Lipids in blood plasma of sedentary adult female F344 rats (reversed-phase LC-MS, positive mode)

Blood plasma was taken from adult female Fischer 344 rats that served as sedentary controls in an endurance exercise training study. They were placed on a stationary treadmill for 15 minutes a day, 5 days a week, for 8 weeks. Lipids were extracted with isopropanol and profiled by untargeted reversed-phase LC-MS in positive ion mode, which detects choline-containing lipids, triglycerides and cholesteryl esters particularly well.

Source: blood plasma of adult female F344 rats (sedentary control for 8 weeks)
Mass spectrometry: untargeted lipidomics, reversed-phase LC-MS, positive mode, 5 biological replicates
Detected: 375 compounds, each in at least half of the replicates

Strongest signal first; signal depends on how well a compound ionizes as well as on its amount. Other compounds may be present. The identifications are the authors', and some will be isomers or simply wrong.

1. PC 36:2
2. PC 36:4
3. PC 34:2
4. PC 38:4
5. PC 40:6
6. LPC 18:0
7. LPC 16:0
8. PC 38:6
9. CE 20:4
10. PC 34:1
11. LPC 20:4
12. LPC 18:2
13. PC 36:3
14. SM 42:2;O2
15. PC 38:5
16. TG 16:0_18:1_18:2
17. PC 36:1
18. LPC 18:1
19. SM 42:1;O2
20. TG 16:1_18:1_18:2
21. PC 38:3
22. TG 52:2
23. PC 37:4
24. SM 34:1;O2
25. CE 18:2
26. PC 40:5
27. CAR 2:0
28. PC 32:0
29. SM 40:1;O2
30. SM 41:1;O2
31. SM 42:3;O2
32. PI 18:0_20:4
33. TG 54:5
34. SiE 20:4
35. PC 34:3
36. PC 36:5
37. TG 58:10
38. Carnitine
39. PC O-36:4
40. LPC 22:6
41. PC 40:7
42. PC 34:0
43. TG 18:1_18:2_18:2
44. PC O-36:5
45. TG 56:7
46. TG 58:9
47. PC O-38:5
48. TG 18:1_18:1_18:2
49. TG 16:0_16:1_18:1 or TG 14:0_18:1_18:1
50. SM 40:2;O2
51. TG 56:6
52. SM 18:1;O2/18:0
53. TG 56:8
54. TG 16:0_16:0_18:1
55. TG 18:1_18:1_18:1
56. CE 20:5
57. TG 18:2_18:2_20:4
58. PC 32:1
59. PC 35:2
60. SM 41:2;O2
61. TG 16:0_18:2_18:3
62. TG 54:3
63. TG 54:4
64. PC 40:4
65. TG 54:2
66. PC 40:8
67. PC 39:4
68. TG 50:3
69. PC 36:0
70. TG 16:0_18:1_22:6
71. PC O-34:1
72. HexCer 18:1;O2/24:0
73. TG 16:0_18:1_22:4
74. PC O-38:4
75. TG 54:7
76. LPC 16:1
77. PC 39:6
78. Cer 18:1;O2/24:0
79. PC 37:2
80. PC 39:5
81. LPC 19:0
82. SM 34:2;O2
83. PC 38:2
84. LPC 20:3
85. TG 54:6
86. PC 33:1
87. TG 58:11
88. CAR 18:0
89. TG 52:1
90. LPC 17:0
91. TG 18:2_18:2_22:4
92. PC 32:2
93. CE 18:1
94. TG 58:8
95. PC O-40:7
96. PC O-32:0
97. SiE 18:2
98. LPC 22:5
99. LPC 20:2
100. SM 38:1;O2
101. PC 35:4
102. TG 18:0_18:1_22:6
103. TG 56:4
104. CAR 16:0
105. PC 30:0
106. PI 16:0_20:4
107. SM 36:2;O2
108. LPC 20:0
109. SM 41:0;O2
110. PC 37:5
111. TG 52:4
112. SM 43:2;O2
113. PC 35:1
114. PC O-38:6
115. TG 58:6
116. PC 34:4
117. PI 36:2
118. CE 18:3
119. SM 43:1;O2
120. PE O-16:1/22:6
121. CAR 18:1
122. PC O-32:1
123. TG 56:9
124. PE 18:0_20:4
125. PC O-34:2
126. PC 42:7
127. LPC 15:0
128. PC 31:0
129. TG 16:0_16:0_16:1 or TG 14:0_16:0_18:1
130. SM 38:2;O2
131. Taurocholic acid
132. SM 35:1;O2
133. PC 38:1
134. PC O-40:4
135. SM 44:2;O2
136. PC 41:3
137. PC 41:6
138. Cer 18:1;O2/23:0
139. TG 52:6
140. PC O-40:6
141. PC 37:3
142. PC O-38:7
143. DG 18:1_20:4
144. Cer 18:1;O2/24:1
145. LPE 18:0
146. SM 33:1;O2
147. TG 53:3
148. TG 51:2
149. TG 56:3
150. TG 53:4
151. LPC 14:0
152. PE O-18:2/20:4 or PE O-16:1/22:5
153. PE O-16:1/20:4
154. LPC 18:3
155. TG 16:0_16:0_16:0 or TG 14:0_16:0_18:0
156. TG 51:3
157. DG 18:1_18:2
158. Cer 18:1;O2/22:0
159. PE O-18:1/20:4
160. TG 56:2
161. TG 54:1
162. PS 18:0_20:4
163. TG 14:0_16:0_18:2 or TG 14:0_16:1_18:1
164. PC 40:2
165. CAR 18:1;O
166. Phenylalanine
167. PC 35:3
168. PC 42:6
169. SM 34:0;O2
170. PC 38:7
171. SiE 22:6
172. StE 20:4 or SiE 20:5
173. PE O-18:2/22:6
174. TG 18:0_20:4_22:6
175. LPC 20:5
176. PC 37:6
177. CAR 18:2
178. SM 44:3;O2
179. LPC 24:0
180. PC 33:0
181. PC 42:3
182. PC O-36:2
183. PC 42:8
184. LPE 16:0
185. TG 54:8
186. PE O-40:4
187. LPC 22:4
188. Glycocholic acid
189. PE O-18:1/22:6
190. TG 58:3
191. TG 58:4
192. LPC 22:1
193. Cer 18:2;O2/24:0
194. DG 18:2_20:4
195. TG 16:0_16:0_22:6
196. PC 42:4
197. PC O-38:2
198. TG 58:5
199. SM 39:1;O2
200. PE O-18:1/22:4
201. CAR 14:0
202. PI 18:1_20:4
203. PI 18:0_20:3
204. DG 18:2_18:2
205. LPC 22:0
206. PE 36:4
207. CAR 4:0
208. CAR 16:1
209. PE 34:2
210. HexCer 18:1;O2/22:0
211. TG 18:2_18:2_18:3
212. CAR 14:1
213. TG 55:6
214. TG 53:2
215. PC 42:5
216. SM 37:1;O2
217. PC 44:5
218. TG 55:5
219. TG 51:4
220. CAR 3:0
221. TG 58:2
222. Cer 18:1;O2/25:0
223. TG 18:2_18:3_20:5
224. PC 37:1
225. PC O-34:0
226. LPC 17:1
227. TG 16:1_18:2_18:2
228. HexCer 18:1;O2/24:1
229. PE 18:0_18:2
230. Corticosterone
231. TG 55:7
232. PI 18:0_22:5
233. TG 18:0_18:0_20:4
234. SM 36:0;O2
235. SM 32:1;O2
236. SM 38:3;O2
237. PC 35:0
238. TG 16:1_16:1_18:2
239. PC 42:9
240. PI 18:0_22:6
241. PE O-38:4
242. TG 49:0
243. PC O-30:0
244. TG 60:3
245. 5-Henicosylresorcinol
246. PE 38:6
247. Bilirubin
248. PC 36:6
249. DG 18:1_18:1
250. PC O-36:1
251. PC 42:2
252. PE O-16:1/22:4
253. PC 44:4
254. CAR 14:1;O
255. TG 17:1_18:2_18:2
256. Cer 42:3;O2
257. LPC 24:1
258. TG 53:6
259. PC 41:7
260. LPC 19:1
261. TG 49:1
262. TG 56:1
263. PE 38:5
264. TG 50:5
265. TG 49:2
266. CAR 12:0
267. PE 40:6
268. PE 36:3
269. SM 34:1;O3
270. TG 53:1
271. SM 44:1;O2
272. PI 36:3
273. PC O-42:6
274. DG 16:0_18:2
275. TG 16:0_16:0_20:0
276. SM 36:3;O2
277. PE O-18:1/22:5
278. Cer 18:1;O2/26:1
279. CE 16:1
280. CAR 20:4
281. TG 48:3
282. PC O-40:3
283. SM 43:3;O2
284. PS 18:0_22:6
285. Cer 18:0;O2/24:0
286. PC 40:1
287. PC 39:3
288. Cer 18:1;O2/26:0
289. DG 16:0_18:1
290. TG 58:1
291. SM 34:0;O3
292. CAR 5:0
293. LPE 18:1
294. TG 55:3
295. Cer 18:1;O2/18:0
296. PC 46:5
297. TG 52:7
298. SM 35:2;O2
299. CAR 20:1
300. PC 30:1
301. CAR 16:2
302. HexCer 18:0;O3/24:1
303. DG 16:0_20:4
304. Cer 18:2;O2/23:0
305. PE O-18:1/18:2
306. CAR 16:3
307. PE O-36:3
308. CAR 24:0
309. PC O-36:0
310. PS 36:2
311. CAR 4:0;OH
312. Cer 18:1;O2/16:0
313. Cer 18:0;O2/24:1
314. CAR 24:1
315. PC O-36:3
316. Cer 18:2;O2/22:0
317. PE 34:1
318. CAR 12:1
319. SM 39:2;O2
320. TG 16:0_16:0_17:0 or TG 15:0_16:0_18:0 or TG 14:0_16:0_19:0
321. SM 36:1;O2
322. TG 57:2
323. TG 14:0_16:0_16:0 or TG 12:0_16:0_18:0
324. TG 12:0_16:0_18:1 or TG 10:0_18:0_18:1 or TG 14:0_16:0_16:1
325. PC 44:12
326. TG 51:5
327. PE O-18:1/18:1
328. LPC 23:0
329. PC 33:3
330. CAR 10:0;O
331. TG 57:3
332. CAR 6:0
333. PE O-38:5
334. TG 55:1
335. DG 18:1_22:6
336. PC 43:4
337. LPC 24:2
338. Cer 18:1;O2/22:1
339. CAR 10:1
340. CAR 10:0
341. TG 49:3
342. CAR 26:1
343. CAR 13:0
344. SM 40:1;O3
345. TG 51:0
346. LPC 26:0
347. CAR 20:1;O
348. PE 18:1_20:4
349. Cer 18:0;O2/22:0
350. CAR 18:0;O
351. PE 36:1
352. CAR 17:0
353. TG 46:2
354. TG 57:1
355. PE 40:5
356. Cer 18:0;O2/23:0
357. HexCer 18:1;O2/24:0;O
358. DG 18:0_20:4
359. DG 18:2_18:3
360. TG 55:4
361. CAR 20:2
362. PE 18:0_20:3
363. PC 37:0
364. DG 18:2_20:1
365. DG 18:0_18:1
366. DG 16:0_22:4
367. CAR 17:1
368. TG 60:4
369. TG 50:2
370. CAR 22:2
371. CAR 20:2;O
372. Methylhistidine
373. TG 18:1_18:1_19:0
374. CAR 15:0
375. CAR 22:4

Phosphatidylcholines such as PC 36:2, PC 36:4, PC 34:2 and PC 38:4 lead the list, followed by lysophosphatidylcholines and cholesteryl arachidonate (CE 20:4). Phosphatidylcholines and cholesteryl esters are the main surface and core lipids of circulating lipoproteins. Small amounts of acylcarnitines, bile acids such as taurocholic acid, and corticosterone are also detected.